**Liver fatty acids in wild-type C57BL/6J mice after oral TCDF compared with controls**

2,3,7,8-Tetrachlorodibenzofuran (TCDF) is a dioxin-like environmental pollutant and a high-affinity agonist of the aryl hydrocarbon receptor (AHR), whose activation in liver is linked to fat accumulation. Male wild-type C57BL/6J mice received TCDF in dough pills at 5 µg/kg body weight for 5 days, and controls ate plain pills. Total liver fatty acids were measured as methyl esters by gas chromatography–mass spectrometry.

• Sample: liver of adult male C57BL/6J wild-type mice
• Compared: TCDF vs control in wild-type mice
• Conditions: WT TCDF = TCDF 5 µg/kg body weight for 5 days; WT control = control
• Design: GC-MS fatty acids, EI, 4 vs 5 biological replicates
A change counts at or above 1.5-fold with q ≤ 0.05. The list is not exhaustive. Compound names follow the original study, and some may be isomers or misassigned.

Of 19 compounds compared, 4 were higher and none lower in “WT TCDF” than in “WT control”.

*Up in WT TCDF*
FA 20:5: 4.7x, 4/4 agree, q=0.002; FA 20:3: 2.3x, 4/4 agree, q=0.002; FA 20:2: 1.9x, 4/4 agree, q=0.04; FA 18:1: 1.6x, 4/4 agree, q=0.01.

All the changes are increases, led by eicosapentaenoic acid (20:5). A 20:3 fatty acid, eicosadienoic acid (20:2) and oleic acid (18:1) also rise, so 20-carbon polyunsaturated fatty acids and monounsaturated fat both go up in the liver.